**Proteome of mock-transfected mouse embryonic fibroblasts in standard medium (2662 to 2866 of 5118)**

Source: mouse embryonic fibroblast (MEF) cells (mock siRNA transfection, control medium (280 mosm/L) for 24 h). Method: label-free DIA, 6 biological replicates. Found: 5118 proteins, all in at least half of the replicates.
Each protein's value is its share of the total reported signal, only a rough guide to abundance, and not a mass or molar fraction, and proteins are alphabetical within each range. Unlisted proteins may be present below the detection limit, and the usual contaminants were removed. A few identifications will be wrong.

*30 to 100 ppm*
gene,name
Abcd3,ATP-binding cassette sub-family D member 3
Abcf3,ATP-binding cassette sub-family F member 3
Abi2,Abl interactor 2
Actr1b,Beta-centractin
Ado,2-aminoethanethiol dioxygenase
Afg2a,ATPase family gene 2 protein homolog A
Agpat3,1-acyl-sn-glycerol-3-phosphate acyltransferase gamma
Agrn,Agrin
Alcam,CD166 antigen
Anln,Anillin
Arfgap1,ADP-ribosylation factor GTPase-activating protein 1
Arid1a,AT-rich interactive domain-containing protein 1A
Arih1,E3 ubiquitin-protein ligase ARIH1
Arl1,ADP-ribosylation factor-like protein 1
Asah1,Acid ceramidase
Ascc2,Activating signal cointegrator 1 complex subunit 2
Ass1,Argininosuccinate synthase
Bcl2l1,Bcl-2-like protein 1
Bcl2l13,Bcl-2-like protein 13
Bicd1,Protein bicaudal D homolog 1
Bmp2k,BMP-2-inducible protein kinase
Bzw2,eIF5-mimic protein 1
Capg,Macrophage-capping protein
Casp8,Caspase-8
Ccdc137,Coiled-coil domain-containing protein 137
Ccdc167,Coiled-coil domain-containing protein 167
Ccdc9,Coiled-coil domain-containing protein 9
Ccnb1,G2/mitotic-specific cyclin-B1
Cdc16,Cell division cycle protein 16 homolog
Cdc40,Pre-mRNA-processing factor 17
Cdh2,Cadherin-2
Chchd6,MICOS complex subunit Mic25
Chmp2a,Charged multivesicular body protein 2a
Chmp2b,Charged multivesicular body protein 2b
Ciao1,Probable cytosolic iron-sulfur protein assembly protein CIAO1
Cit,Citron Rho-interacting kinase
Cmtr1,Cap-specific mRNA (nucleoside-2'-O-)-methyltransferase 1
Cnot9,CCR4-NOT transcription complex subunit 9
Commd10,COMM domain-containing protein 10
Csk,Tyrosine-protein kinase CSK
Ctbp2,C-terminal-binding protein 2
Cth,Cystathionine gamma-lyase
Cwc22,Pre-mRNA-splicing factor CWC22 homolog
Cybc1,Cytochrome b-245 chaperone 1
Dhx36,ATP-dependent DNA/RNA helicase DHX36
Dimt1,Dimethyladenosine transferase
Dnaaf10,Dynein axonemal assembly factor 10
Dsp,Desmoplakin
Ecm1,Extracellular matrix protein 1
Eif4e2,Eukaryotic translation initiation factor 4E type 2
Elp4,Elongator complex protein 4
Ercc6l,DNA excision repair protein ERCC-6-like
Exoc1,Exocyst complex component 1
Eya3,Protein phosphatase EYA3
Fam83h,Protein FAM83H
Fam91a1,Protein FAM91A1
Fam98a,Protein FAM98A
Fbln1,Fibulin-1
Fcf1,rRNA-processing protein FCF1 homolog
Fmnl3,Formin-like protein 3
Gga1,ADP-ribosylation factor-binding protein GGA1
Gigyf2,GRB10-interacting GYF protein 2
Gja1,Gap junction alpha-1 protein
Gk,Glycerol kinase
Gle1,mRNA export factor GLE1
Golga5,Golgin subfamily A member 5
Golm1,Golgi membrane protein 1
Gpd1l,Glycerol-3-phosphate dehydrogenase 1-like protein
Gpx1,Glutathione peroxidase 1
Gsk3a,Glycogen synthase kinase-3 alpha
Gtf3c1,General transcription factor 3C polypeptide 1
Gtf3c4,General transcription factor 3C polypeptide 4
Gys1,"Glycogen [starch] synthase, muscle"
Hars2,"Histidine--tRNA ligase, mitochondrial"
Hook3,Protein Hook homolog 3
Hspa13,Heat shock 70 kDa protein 13
Hspa2,Heat shock-related 70 kDa protein 2
Igbp1,Immunoglobulin-binding protein 1
Ints7,Integrator complex subunit 7
Ints8,Integrator complex subunit 8
Itga6,Integrin alpha-6
Itpr3,"Inositol 1,4,5-trisphosphate-gated calcium channel ITPR3"
Kif1b,Kinesin-like protein KIF1B
Kif20a,Kinesin-like protein KIF20A
Kif22,Kinesin-like protein KIF22
Kif23,Kinesin-like protein KIF23
Larp4b,La-related protein 4B
Loxl2,Lysyl oxidase homolog 2
Lpcat2,Lysophosphatidylcholine acyltransferase 2
Ltn1,E3 ubiquitin-protein ligase listerin
Man1a1,"Mannosyl-oligosaccharide 1,2-alpha-mannosidase IA"
Map2k3,Dual specificity mitogen-activated protein kinase kinase 3
Mat2b,Methionine adenosyltransferase 2 subunit beta
Med16,Mediator of RNA polymerase II transcription subunit 16
Mfn1,Mitofusin-1
Micall2,MICAL-like protein 2
Micu1,"Calcium uptake protein 1, mitochondrial"
Mix23,Protein MIX23
Mob4,MOB-like protein phocein
Morf4l1,Mortality factor 4-like protein 1
Mpc1,Mitochondrial pyruvate carrier 1
Mrm3,"rRNA methyltransferase 3, mitochondrial"
Mrpl17,Large ribosomal subunit protein bL17m
Mrpl44,Large ribosomal subunit protein mL44
Mrpl48,Large ribosomal subunit protein mL48
Mrps21,Small ribosomal subunit protein bS21m
Mrps25,Small ribosomal subunit protein mS25
Mrps26,Small ribosomal subunit protein mS26
Mrps9,Small ribosomal subunit protein uS9m
Nbn,Nibrin
Ncbp3,Nuclear cap-binding protein subunit 3
Ndufv2,"NADH dehydrogenase [ubiquinone] flavoprotein 2, mitochondrial"
Nf1,Neurofibromin
Nfyc,Nuclear transcription factor Y subunit gamma
Nsd3,Histone-lysine N-methyltransferase NSD3
Nt5dc3,5'-nucleotidase domain-containing protein 3
Pacs1,Phosphofurin acidic cluster sorting protein 1
Pafah1b3,Platelet-activating factor acetylhydrolase IB subunit alpha1
Pak1,Serine/threonine-protein kinase PAK 1
Pcyox1l,Prenylcysteine oxidase 1-like
Pdcd6,Programmed cell death protein 6
Pecr,Peroxisomal trans-2-enoyl-CoA reductase
Phactr4,Phosphatase and actin regulator 4
Pkd2,Polycystin-2
Pla2g15,Lysosomal phospholipase A and acyltransferase
Plekha2,Pleckstrin homology domain-containing family A member 2
Plpp1,Phospholipid phosphatase 1
Pmvk,Phosphomevalonate kinase
Podxl,Podocalyxin
Pold2,DNA polymerase delta subunit 2
Pold3,DNA polymerase delta subunit 3
Polr1b,DNA-directed RNA polymerase I subunit RPA2
Ppm1a,Protein phosphatase 1A
Ppp2ca,Serine/threonine-protein phosphatase 2A catalytic subunit alpha isoform
Ppp2r5a,Serine/threonine-protein phosphatase 2A 56 kDa regulatory subunit alpha isoform
Ppt1,Palmitoyl-protein thioesterase 1
Ppwd1,Peptidylprolyl isomerase domain and WD repeat-containing protein 1
Prc1,Protein regulator of cytokinesis 1
Prim1,DNA primase small subunit
Procr,Endothelial protein C receptor
Prpsap1,Phosphoribosyl pyrophosphate synthase-associated protein 1
Pxdn,Peroxidasin homolog
Q3U6N9,UPF0488 protein C8orf33 homolog
Rab12,Ras-related protein Rab-12
Rabggta,Geranylgeranyl transferase type-2 subunit alpha
Ranbp9,Ran-binding protein 9
Rbm27,RNA-binding protein 27
Rbm5,RNA-binding protein 5
Rbpj,Recombining binding protein suppressor of hairless
Rnaseh2b,Ribonuclease H2 subunit B
Rock2,Rho-associated protein kinase 2
Rpf1,Ribosome production factor 1
Rpp25l,Ribonuclease P protein subunit p25-like protein
Rps6ka4,Ribosomal protein S6 kinase alpha-4
Rragc,Ras-related GTP-binding protein C
Rsl24d1,Probable ribosome biogenesis protein RLP24
Rsrc2,Arginine/serine-rich coiled-coil protein 2
Rwdd4,RWD domain-containing protein 4
Safb2,Scaffold attachment factor B2
Sephs1,"Selenide, water dikinase 1"
Setd7,Histone-lysine N-methyltransferase SETD7
Sh3bp4,SH3 domain-binding protein 4
Slc12a4,Solute carrier family 12 member 4
Slc30a7,Zinc transporter 7
Slc7a1,High affinity cationic amino acid transporter 1
Smad2,Mothers against decapentaplegic homolog 2
Smad4,Mothers against decapentaplegic homolog 4
Smap1,Stromal membrane-associated protein 1
Smarcd3,SWI/SNF-related matrix-associated actin-dependent regulator of chromatin subfamily D member 3
Smpd2,Sphingomyelin phosphodiesterase 2
Smyd5,Protein-lysine N-trimethyltransferase SMYD5
Snx8,Sorting nexin-8
Spag9,C-Jun-amino-terminal kinase-interacting protein 4
Specc1l,Cytospin-A
Spin1,Spindlin-1
Srbd1,S1 RNA-binding domain-containing protein 1
Stn1,CST complex subunit STN1
Strn3,Striatin-3
Strn4,Striatin-4
Stx8,Syntaxin-8
Stxbp3,Syntaxin-binding protein 3
Sumf2,Inactive C-alpha-formylglycine-generating enzyme 2
Tbl2,Transducin beta-like protein 2
Thumpd1,THUMP domain-containing protein 1
Timm23,Mitochondrial import inner membrane translocase subunit Tim23
Tmem106b,Transmembrane protein 106B
Tmem14c,Transmembrane protein 14C
Tmem161a,Transmembrane protein 161A
Tmem98,Transmembrane protein 98
Tpd52,Tumor protein D52
Tpp1,Tripeptidyl-peptidase 1
Trappc5,Trafficking protein particle complex subunit 5
Tssc4,U5 small nuclear ribonucleoprotein TSSC4
Ttyh3,Protein tweety homolog 3
Twf2,Twinfilin-2
Ube2v2,Ubiquitin-conjugating enzyme E2 variant 2
Ubr5,E3 ubiquitin-protein ligase UBR5
Urb1,Nucleolar pre-ribosomal-associated protein 1
Utp25,U3 small nucleolar RNA-associated protein 25 homolog
Washc4,WASH complex subunit 4
Wtap,Pre-mRNA-splicing regulator WTAP
Zc3h13,Zinc finger CCCH domain-containing protein 13
Znf516,Zinc finger protein 516
Znf830,Zinc finger protein 830
Zw10,Centromere/kinetochore protein zw10 homolog